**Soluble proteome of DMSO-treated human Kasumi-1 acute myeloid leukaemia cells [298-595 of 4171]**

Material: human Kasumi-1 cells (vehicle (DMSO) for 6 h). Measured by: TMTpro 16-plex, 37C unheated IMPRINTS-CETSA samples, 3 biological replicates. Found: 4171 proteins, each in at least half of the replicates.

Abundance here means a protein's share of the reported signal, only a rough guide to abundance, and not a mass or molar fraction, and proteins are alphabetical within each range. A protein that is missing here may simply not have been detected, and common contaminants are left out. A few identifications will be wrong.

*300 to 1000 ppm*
{"Symbol": "ACADVL", "Description": "Very long-chain specific acyl-CoA dehydrogenase, mitochondrial"}
{"Symbol": "ACIN1", "Description": "Apoptotic chromatin condensation inducer in the nucleus"}
{"Symbol": "ACOT7", "Description": "Cytosolic acyl coenzyme A thioester hydrolase"}
{"Symbol": "ACTG2", "Description": "Actin, gamma-enteric smooth muscle"}
{"Symbol": "ACTL6A", "Description": "Actin-like protein 6A"}
{"Symbol": "ACTN1", "Description": "Alpha-actinin-1"}
{"Symbol": "ACTR2", "Description": "Actin-related protein 2"}
{"Symbol": "ACY1", "Description": "Aminoacylase-1"}
{"Symbol": "ADAR", "Description": "Double-stranded RNA-specific adenosine deaminase"}
{"Symbol": "ADH5", "Description": "Alcohol dehydrogenase class-3"}
{"Symbol": "ADSL", "Description": "Adenylosuccinate lyase"}
{"Symbol": "ADSS2", "Description": "Adenylosuccinate synthetase isozyme 2"}
{"Symbol": "AIMP1", "Description": "Aminoacyl tRNA synthase complex-interacting multifunctional protein 1"}
{"Symbol": "AKR1A1", "Description": "Aldo-keto reductase family 1 member A1"}
{"Symbol": "AKR1B1", "Description": "Aldo-keto reductase family 1 member B1"}
{"Symbol": "AMPD2", "Description": "AMP deaminase 2"}
{"Symbol": "ANP32B", "Description": "Acidic leucine-rich nuclear phosphoprotein 32 family member B"}
{"Symbol": "ANXA6", "Description": "Annexin A6"}
{"Symbol": "AP2A1", "Description": "AP-2 complex subunit alpha-1"}
{"Symbol": "APEH", "Description": "Acylamino-acid-releasing enzyme"}
{"Symbol": "APRT", "Description": "Adenine phosphoribosyltransferase"}
{"Symbol": "ARCN1", "Description": "Coatomer subunit delta"}
{"Symbol": "ARF3", "Description": "ADP-ribosylation factor 3"}
{"Symbol": "ARHGEF1", "Description": "Rho guanine nucleotide exchange factor 1"}
{"Symbol": "ARHGEF2", "Description": "Rho guanine nucleotide exchange factor 2"}
{"Symbol": "ARPC1B", "Description": "Actin-related protein 2/3 complex subunit 1B"}
{"Symbol": "ARPC2", "Description": "Actin-related protein 2/3 complex subunit 2"}
{"Symbol": "ARPC5", "Description": "Actin-related protein 2/3 complex subunit 5"}
{"Symbol": "ATXN10", "Description": "Ataxin-10"}
{"Symbol": "ATXN2L", "Description": "Ataxin-2-like protein"}
{"Symbol": "BAG2", "Description": "BAG family molecular chaperone regulator 2"}
{"Symbol": "BLMH", "Description": "Bleomycin hydrolase"}
{"Symbol": "BZW1", "Description": "eIF5-mimic protein 2"}
{"Symbol": "BZW2", "Description": "eIF5-mimic protein 1"}
{"Symbol": "CA2", "Description": "Carbonic anhydrase 2"}
{"Symbol": "CALM3", "Description": "Calmodulin-3"}
{"Symbol": "CAPZA1", "Description": "F-actin-capping protein subunit alpha-1"}
{"Symbol": "CAST", "Description": "Calpastatin"}
{"Symbol": "CBX3", "Description": "Chromobox protein homolog 3"}
{"Symbol": "CCAR1", "Description": "Cell division cycle and apoptosis regulator protein 1"}
{"Symbol": "CCDC6", "Description": "Coiled-coil domain-containing protein 6"}
{"Symbol": "CDC37", "Description": "Hsp90 co-chaperone Cdc37"}
{"Symbol": "CDK1", "Description": "Cyclin-dependent kinase 1"}
{"Symbol": "CDK6", "Description": "Cyclin-dependent kinase 6"}
{"Symbol": "CDV3", "Description": "Protein CDV3 homolog"}
{"Symbol": "CEP170", "Description": "Centrosomal protein of 170 kDa"}
{"Symbol": "CHORDC1", "Description": "Cysteine and histidine-rich domain-containing protein 1"}
{"Symbol": "CKAP5", "Description": "Cytoskeleton-associated protein 5"}
{"Symbol": "CNDP2", "Description": "Cytosolic non-specific dipeptidase"}
{"Symbol": "CNOT1", "Description": "CCR4-NOT transcription complex subunit 1"}
{"Symbol": "CNPY3", "Description": "Protein canopy homolog 3"}
{"Symbol": "COPB1", "Description": "Coatomer subunit beta"}
{"Symbol": "COPB2", "Description": "Coatomer subunit beta'"}
{"Symbol": "COPG1", "Description": "Coatomer subunit gamma-1"}
{"Symbol": "COTL1", "Description": "Coactosin-like protein"}
{"Symbol": "CTSD", "Description": "Cathepsin D"}
{"Symbol": "DBNL", "Description": "Drebrin-like protein"}
{"Symbol": "DCTN1", "Description": "Dynactin subunit 1"}
{"Symbol": "DCXR", "Description": "L-xylulose reductase"}
{"Symbol": "DDX1", "Description": "ATP-dependent RNA helicase DDX1"}
{"Symbol": "DDX17", "Description": "Probable ATP-dependent RNA helicase DDX17"}
{"Symbol": "DDX3X", "Description": "ATP-dependent RNA helicase DDX3X"}
{"Symbol": "DDX42", "Description": "ATP-dependent RNA helicase DDX42"}
{"Symbol": "DHX15", "Description": "ATP-dependent RNA helicase DHX15"}
{"Symbol": "DLD", "Description": "Dihydrolipoyl dehydrogenase, mitochondrial"}
{"Symbol": "DNAJA1", "Description": "DnaJ homolog subfamily A member 1"}
{"Symbol": "DNAJB1", "Description": "DnaJ homolog subfamily B member 1"}
{"Symbol": "DNAJC7", "Description": "DnaJ homolog subfamily C member 7"}
{"Symbol": "DNM1L", "Description": "Dynamin-1-like protein"}
{"Symbol": "DNM2", "Description": "Dynamin-2"}
{"Symbol": "DNMT1", "Description": "DNA (cytosine-5)-methyltransferase 1"}
{"Symbol": "DOCK2", "Description": "Dedicator of cytokinesis protein 2"}
{"Symbol": "DPYSL2", "Description": "Dihydropyrimidinase-related protein 2"}
{"Symbol": "DUT", "Description": "Deoxyuridine 5'-triphosphate nucleotidohydrolase, mitochondrial"}
{"Symbol": "DYNC1I2", "Description": "Cytoplasmic dynein 1 intermediate chain 2"}
{"Symbol": "E7EVH7", "Description": "Kinesin light chain"}
{"Symbol": "ECH1", "Description": "Delta(3,5)-Delta(2,4)-dienoyl-CoA isomerase, mitochondrial"}
{"Symbol": "ECHS1", "Description": "Enoyl-CoA hydratase, mitochondrial"}
{"Symbol": "ECPAS", "Description": "Proteasome adapter and scaffold protein ECM29"}
{"Symbol": "EIF2A", "Description": "Eukaryotic translation initiation factor 2A"}
{"Symbol": "EIF2S3", "Description": "Eukaryotic translation initiation factor 2 subunit 3"}
{"Symbol": "EIF3D", "Description": "Eukaryotic translation initiation factor 3 subunit D"}
{"Symbol": "EIF3E", "Description": "Eukaryotic translation initiation factor 3 subunit E"}
{"Symbol": "EIF3G", "Description": "Eukaryotic translation initiation factor 3 subunit G"}
{"Symbol": "EIF3H", "Description": "Eukaryotic translation initiation factor 3 subunit H"}
{"Symbol": "EIF3J", "Description": "Eukaryotic translation initiation factor 3 subunit J"}
{"Symbol": "EIF4G2", "Description": "Eukaryotic translation initiation factor 4 gamma 2"}
{"Symbol": "EIF4H", "Description": "Eukaryotic translation initiation factor 4H"}
{"Symbol": "EIF5", "Description": "Eukaryotic translation initiation factor 5"}
{"Symbol": "EIF5A", "Description": "Eukaryotic translation initiation factor 5A-1"}
{"Symbol": "EPS15", "Description": "Epidermal growth factor receptor substrate 15"}
{"Symbol": "ETF1", "Description": "Eukaryotic peptide chain release factor subunit 1"}
{"Symbol": "ETFA", "Description": "Electron transfer flavoprotein subunit alpha, mitochondrial"}
{"Symbol": "ETFB", "Description": "Electron transfer flavoprotein subunit beta"}
{"Symbol": "EZR", "Description": "Ezrin"}
{"Symbol": "F8W031", "Description": "DUF3456 domain-containing protein"}
{"Symbol": "FAM107B", "Description": "Protein FAM107B"}
{"Symbol": "FAM136A", "Description": "Protein FAM136A"}
{"Symbol": "FKBP5", "Description": "Peptidyl-prolyl cis-trans isomerase FKBP5"}
{"Symbol": "FMNL1", "Description": "Formin-like protein 1"}
{"Symbol": "FUS", "Description": "RNA-binding protein FUS"}
{"Symbol": "FXR1", "Description": "RNA-binding protein FXR1"}
{"Symbol": "G6PD", "Description": "Glucose-6-phosphate 1-dehydrogenase"}
{"Symbol": "GATD3B", "Description": "Glutamine amidotransferase-like class 1 domain-containing protein 3B, mitochondrial"}
{"Symbol": "GBE1", "Description": "1,4-alpha-glucan-branching enzyme"}
{"Symbol": "GLO1", "Description": "Lactoylglutathione lyase"}
{"Symbol": "GLOD4", "Description": "Glyoxalase domain-containing protein 4"}
{"Symbol": "GLRX3", "Description": "Glutaredoxin-3"}
{"Symbol": "GMFG", "Description": "Glia maturation factor gamma"}
{"Symbol": "GNPDA1", "Description": "Glucosamine-6-phosphate deaminase 1"}
{"Symbol": "GOLGA3", "Description": "Golgin subfamily A member 3"}
{"Symbol": "GOT1", "Description": "Aspartate aminotransferase, cytoplasmic"}
{"Symbol": "GPX1", "Description": "Glutathione peroxidase 1"}
{"Symbol": "GRB2", "Description": "Growth factor receptor-bound protein 2"}
{"Symbol": "GRK2", "Description": "Beta-adrenergic receptor kinase 1"}
{"Symbol": "GSTM3", "Description": "Glutathione S-transferase Mu 3"}
{"Symbol": "GTF2I", "Description": "General transcription factor II-I"}
{"Symbol": "H2BC21", "Description": "Histone H2B type 2-E"}
{"Symbol": "HADH", "Description": "Hydroxyacyl-coenzyme A dehydrogenase, mitochondrial"}
{"Symbol": "HADHB", "Description": "Trifunctional enzyme subunit beta, mitochondrial"}
{"Symbol": "HARS1", "Description": "Histidine--tRNA ligase, cytoplasmic"}
{"Symbol": "HAT1", "Description": "Histone acetyltransferase type B catalytic subunit"}
{"Symbol": "HCFC1", "Description": "Host cell factor 1"}
{"Symbol": "HCLS1", "Description": "Hematopoietic lineage cell-specific protein"}
{"Symbol": "HDLBP", "Description": "Vigilin"}
{"Symbol": "HK1", "Description": "Hexokinase-1"}
{"Symbol": "HNRNPA1L2", "Description": "Heterogeneous nuclear ribonucleoprotein A1-like 2"}
{"Symbol": "HNRNPF", "Description": "Heterogeneous nuclear ribonucleoprotein F"}
{"Symbol": "HNRNPH1", "Description": "Heterogeneous nuclear ribonucleoprotein H"}
{"Symbol": "HNRNPL", "Description": "Heterogeneous nuclear ribonucleoprotein L"}
{"Symbol": "HNRNPR", "Description": "Heterogeneous nuclear ribonucleoprotein R"}
{"Symbol": "HNRNPUL2-BSCL2", "Description": "Heterogeneous nuclear ribonucleoprotein U-like protein 2"}
{"Symbol": "HPRT1", "Description": "Hypoxanthine-guanine phosphoribosyltransferase"}
{"Symbol": "HSD17B10", "Description": "3-hydroxyacyl-CoA dehydrogenase type-2"}
{"Symbol": "HSPA4L", "Description": "Heat shock 70 kDa protein 4L"}
{"Symbol": "IDE", "Description": "Insulin-degrading enzyme"}
{"Symbol": "IDH1", "Description": "Isocitrate dehydrogenase [NADP] cytoplasmic"}
{"Symbol": "INPP5D", "Description": "Phosphatidylinositol 3,4,5-trisphosphate 5-phosphatase 1"}
{"Symbol": "IPO7", "Description": "Importin-7"}
{"Symbol": "KHDRBS1", "Description": "KH domain-containing, RNA-binding, signal transduction-associated protein 1"}
{"Symbol": "KIF11", "Description": "Kinesin-like protein KIF11"}
{"Symbol": "LAP3", "Description": "Cytosol aminopeptidase"}
{"Symbol": "LARP1", "Description": "La-related protein 1"}
{"Symbol": "LCP1", "Description": "Plastin-2"}
{"Symbol": "LIG1", "Description": "DNA ligase 1"}
{"Symbol": "LONP1", "Description": "Lon protease homolog, mitochondrial"}
{"Symbol": "LRRFIP1", "Description": "Leucine-rich repeat flightless-interacting protein 1"}
{"Symbol": "LUC7L2", "Description": "Putative RNA-binding protein Luc7-like 2"}
{"Symbol": "MAPRE1", "Description": "Microtubule-associated protein RP/EB family member 1"}
{"Symbol": "MARCKSL1", "Description": "MARCKS-related protein"}
{"Symbol": "MARS1", "Description": "Methionine--tRNA ligase, cytoplasmic"}
{"Symbol": "MAT2A", "Description": "S-adenosylmethionine synthase isoform type-2"}
{"Symbol": "MDN1", "Description": "Midasin"}
{"Symbol": "ME2", "Description": "NAD-dependent malic enzyme, mitochondrial"}
{"Symbol": "MTA2", "Description": "Metastasis-associated protein MTA2"}
{"Symbol": "MTDH", "Description": "Protein LYRIC"}
{"Symbol": "MTPN", "Description": "Myotrophin"}
{"Symbol": "MTREX", "Description": "Exosome RNA helicase MTR4"}
{"Symbol": "MYL6", "Description": "Myosin light polypeptide 6"}
{"Symbol": "NACA", "Description": "Nascent polypeptide-associated complex subunit alpha, muscle-specific form"}
{"Symbol": "NANS", "Description": "N-acetylneuraminate-9-phosphate synthase"}
{"Symbol": "NAP1L1", "Description": "Nucleosome assembly protein 1-like 1"}
{"Symbol": "NAP1L4", "Description": "Nucleosome assembly protein 1-like 4"}
{"Symbol": "NARS1", "Description": "Asparagine--tRNA ligase, cytoplasmic"}
{"Symbol": "NHERF1", "Description": "Na(+)/H(+) exchange regulatory cofactor NHE-RF1"}
{"Symbol": "NME1", "Description": "Nucleoside diphosphate kinase A"}
{"Symbol": "NONO", "Description": "Non-POU domain-containing octamer-binding protein"}
{"Symbol": "NSFL1C", "Description": "NSFL1 cofactor p47"}
{"Symbol": "NUDT5", "Description": "ADP-sugar pyrophosphatase"}
{"Symbol": "NUP214", "Description": "Nuclear pore complex protein Nup214"}
{"Symbol": "NUP50", "Description": "Nuclear pore complex protein Nup50"}
{"Symbol": "PABPC4", "Description": "Polyadenylate-binding protein 4"}
{"Symbol": "PCBP2", "Description": "Poly(rC)-binding protein 2"}
{"Symbol": "PDAP1", "Description": "28 kDa heat- and acid-stable phosphoprotein"}
{"Symbol": "PDCD4", "Description": "Programmed cell death protein 4"}
{"Symbol": "PDCD5", "Description": "Programmed cell death protein 5"}
{"Symbol": "PDHA1", "Description": "Pyruvate dehydrogenase E1 component subunit alpha, somatic form, mitochondrial"}
{"Symbol": "PDS5A", "Description": "Sister chromatid cohesion protein PDS5 homolog A"}
{"Symbol": "PEDS1-UBE2V1", "Description": "HCG2044781"}
{"Symbol": "PFDN2", "Description": "Prefoldin subunit 2"}
{"Symbol": "PGLS", "Description": "6-phosphogluconolactonase"}
{"Symbol": "PITRM1", "Description": "Presequence protease, mitochondrial"}
{"Symbol": "PKN1", "Description": "Serine/threonine-protein kinase N1"}
{"Symbol": "PLIN3", "Description": "Perilipin-3"}
{"Symbol": "PNN", "Description": "Pinin"}
{"Symbol": "PNPT1", "Description": "Polyribonucleotide nucleotidyltransferase 1, mitochondrial"}
{"Symbol": "POLD1", "Description": "DNA polymerase delta catalytic subunit"}
{"Symbol": "POLR2B", "Description": "DNA-directed RNA polymerase II subunit RPB2"}
{"Symbol": "PPA2", "Description": "Inorganic pyrophosphatase 2, mitochondrial"}
{"Symbol": "PPAT", "Description": "Amidophosphoribosyltransferase"}
{"Symbol": "PPID", "Description": "Peptidyl-prolyl cis-trans isomerase D"}
{"Symbol": "PPP5C", "Description": "Serine/threonine-protein phosphatase 5"}
{"Symbol": "PRDX5", "Description": "Peroxiredoxin-5, mitochondrial"}
{"Symbol": "PREP", "Description": "Prolyl endopeptidase"}
{"Symbol": "PRMT5", "Description": "Protein arginine N-methyltransferase 5"}
{"Symbol": "PRPF8", "Description": "Pre-mRNA-processing-splicing factor 8"}
{"Symbol": "PSAT1", "Description": "Phosphoserine aminotransferase"}
{"Symbol": "PSMA1", "Description": "Proteasome subunit alpha type-1"}
{"Symbol": "PSMA3", "Description": "Proteasome subunit alpha type-3"}
{"Symbol": "PSMA4", "Description": "Proteasome subunit alpha type-4"}
{"Symbol": "PSMA5", "Description": "Proteasome subunit alpha type-5"}
{"Symbol": "PSMA6", "Description": "Proteasome subunit alpha type-6"}
{"Symbol": "PSMB1", "Description": "Proteasome subunit beta type-1"}
{"Symbol": "PSMB7", "Description": "Proteasome subunit beta type-7"}
{"Symbol": "PSMC1", "Description": "26S proteasome regulatory subunit 4"}
{"Symbol": "PSMC2", "Description": "26S proteasome regulatory subunit 7"}
{"Symbol": "PSMC5", "Description": "26S proteasome regulatory subunit 8"}
{"Symbol": "PSMD1", "Description": "26S proteasome non-ATPase regulatory subunit 1"}
{"Symbol": "PSMD11", "Description": "26S proteasome non-ATPase regulatory subunit 11"}
{"Symbol": "PSMD12", "Description": "26S proteasome non-ATPase regulatory subunit 12"}
{"Symbol": "PSMD6", "Description": "26S proteasome non-ATPase regulatory subunit 6"}
{"Symbol": "PYGB", "Description": "Glycogen phosphorylase, brain form"}
{"Symbol": "QARS1", "Description": "Glutamine--tRNA ligase"}
{"Symbol": "RAB14", "Description": "Ras-related protein Rab-14"}
{"Symbol": "RAB7A", "Description": "Ras-related protein Rab-7a"}
{"Symbol": "RAD23B", "Description": "UV excision repair protein RAD23 homolog B"}
{"Symbol": "RANGAP1", "Description": "Ran GTPase-activating protein 1"}
{"Symbol": "RARS1", "Description": "Arginine--tRNA ligase, cytoplasmic"}
{"Symbol": "RBBP7", "Description": "Histone-binding protein RBBP7"}
{"Symbol": "RBMX", "Description": "RNA-binding motif protein, X chromosome"}
{"Symbol": "RECQL", "Description": "ATP-dependent DNA helicase Q1"}
{"Symbol": "RHOA", "Description": "Transforming protein RhoA"}
{"Symbol": "RNPEP", "Description": "Aminopeptidase B"}
{"Symbol": "ROCK1", "Description": "Rho-associated protein kinase 1"}
{"Symbol": "RPL3", "Description": "Large ribosomal subunit protein uL3"}
{"Symbol": "RPL4", "Description": "Large ribosomal subunit protein uL4"}
{"Symbol": "RPL5", "Description": "Large ribosomal subunit protein uL18"}
{"Symbol": "RPL6", "Description": "Large ribosomal subunit protein eL6"}
{"Symbol": "RPL7A", "Description": "Large ribosomal subunit protein eL8"}
{"Symbol": "RPLP0", "Description": "Large ribosomal subunit protein uL10"}
{"Symbol": "RPS16", "Description": "Small ribosomal subunit protein uS9"}
{"Symbol": "RPS18", "Description": "Small ribosomal subunit protein uS13"}
{"Symbol": "RPS19", "Description": "Small ribosomal subunit protein eS19"}
{"Symbol": "RPS2", "Description": "Small ribosomal subunit protein uS5"}
{"Symbol": "RPS27A", "Description": "Ubiquitin-ribosomal protein eS31 fusion protein"}
{"Symbol": "RPS4X", "Description": "Small ribosomal subunit protein eS4, X isoform"}
{"Symbol": "RPS8", "Description": "Small ribosomal subunit protein eS8"}
{"Symbol": "RPS9", "Description": "Small ribosomal subunit protein uS4"}
{"Symbol": "RPSA", "Description": "Small ribosomal subunit protein uS2"}
{"Symbol": "RRBP1", "Description": "Ribosome-binding protein 1"}
{"Symbol": "RRM1", "Description": "Ribonucleoside-diphosphate reductase large subunit"}
{"Symbol": "RRP12", "Description": "RRP12-like protein"}
{"Symbol": "RTCB", "Description": "RNA-splicing ligase RtcB homolog"}
{"Symbol": "RUFY1", "Description": "RUN and FYVE domain-containing protein 1"}
{"Symbol": "RUVBL1", "Description": "RuvB-like 1"}
{"Symbol": "SAE1", "Description": "SUMO-activating enzyme subunit 1"}
{"Symbol": "SAFB", "Description": "Scaffold attachment factor B1"}
{"Symbol": "SART3", "Description": "Spliceosome associated factor 3, U4/U6 recycling protein"}
{"Symbol": "SCRIB", "Description": "Protein scribble homolog"}
{"Symbol": "SEC23IP", "Description": "SEC23-interacting protein"}
{"Symbol": "SEC24C", "Description": "Protein transport protein Sec24C"}
{"Symbol": "SEC31A", "Description": "Protein transport protein Sec31A"}
{"Symbol": "SEPTIN11", "Description": "Septin-11"}
{"Symbol": "SEPTIN2", "Description": "Septin-2"}
{"Symbol": "SEPTIN7", "Description": "Septin-7"}
{"Symbol": "SEPTIN9", "Description": "Septin-9"}
{"Symbol": "SERPINB6", "Description": "Serpin B6"}
{"Symbol": "SERPINH1", "Description": "Serpin H1"}
{"Symbol": "SH3BGRL", "Description": "Adapter SH3BGRL"}
{"Symbol": "SKP1", "Description": "S-phase kinase-associated protein 1"}
{"Symbol": "SMARCA5", "Description": "SWI/SNF-related matrix-associated actin-dependent regulator of chromatin subfamily A member 5"}
{"Symbol": "SMCHD1", "Description": "Structural maintenance of chromosomes flexible hinge domain-containing protein 1"}
{"Symbol": "SMS", "Description": "Spermine synthase"}
{"Symbol": "SNRNP70", "Description": "U1 small nuclear ribonucleoprotein 70 kDa"}
{"Symbol": "SNRPD2", "Description": "Small nuclear ribonucleoprotein Sm D2"}
{"Symbol": "SNX2", "Description": "Sorting nexin-2"}
{"Symbol": "SRM", "Description": "Spermidine synthase"}
{"Symbol": "SRP68", "Description": "Signal recognition particle subunit SRP68"}
{"Symbol": "SRRM2", "Description": "Serine/arginine repetitive matrix protein 2"}
{"Symbol": "SRRT", "Description": "Serrate RNA effector molecule homolog"}
{"Symbol": "SUCLA2", "Description": "Succinate--CoA ligase [ADP-forming] subunit beta, mitochondrial"}
{"Symbol": "SUCLG2", "Description": "Succinate--CoA ligase [GDP-forming] subunit beta, mitochondrial"}
{"Symbol": "SUGT1", "Description": "Protein SGT1 homolog"}
{"Symbol": "TBCA", "Description": "Tubulin-specific chaperone A"}
{"Symbol": "TCOF1", "Description": "Treacle protein"}
{"Symbol": "THOP1", "Description": "Thimet oligopeptidase"}
{"Symbol": "THRAP3", "Description": "Thyroid hormone receptor-associated protein 3"}
{"Symbol": "TMPO", "Description": "Lamina-associated polypeptide 2, isoform alpha"}
{"Symbol": "TNPO1", "Description": "Transportin-1"}
{"Symbol": "TPM3", "Description": "Tropomyosin alpha-3 chain"}
{"Symbol": "TPP2", "Description": "Tripeptidyl-peptidase 2"}
{"Symbol": "TPT1", "Description": "Translationally-controlled tumor protein"}
{"Symbol": "TRAP1", "Description": "Heat shock protein 75 kDa, mitochondrial"}
{"Symbol": "TXNL1", "Description": "Thioredoxin-like protein 1"}
{"Symbol": "UBAP2L", "Description": "Ubiquitin-associated protein 2-like"}
{"Symbol": "UBE2M", "Description": "NEDD8-conjugating enzyme Ubc12"}
{"Symbol": "UGP2", "Description": "UTP--glucose-1-phosphate uridylyltransferase"}
{"Symbol": "UNC45A", "Description": "Protein unc-45 homolog A"}
{"Symbol": "UPF1", "Description": "Regulator of nonsense transcripts 1"}
{"Symbol": "USO1", "Description": "General vesicular transport factor p115"}
{"Symbol": "VASP", "Description": "Vasodilator-stimulated phosphoprotein"}
{"Symbol": "VPS35", "Description": "Vacuolar protein sorting-associated protein 35"}
{"Symbol": "WARS1", "Description": "Tryptophan--tRNA ligase, cytoplasmic"}
{"Symbol": "XPNPEP1", "Description": "Xaa-Pro aminopeptidase 1"}
{"Symbol": "XPO5", "Description": "Exportin-5"}
{"Symbol": "XRN2", "Description": "5'-3' exoribonuclease 2"}
{"Symbol": "YWHAB", "Description": "14-3-3 protein beta/alpha"}
{"Symbol": "ZYX", "Description": "Zyxin"}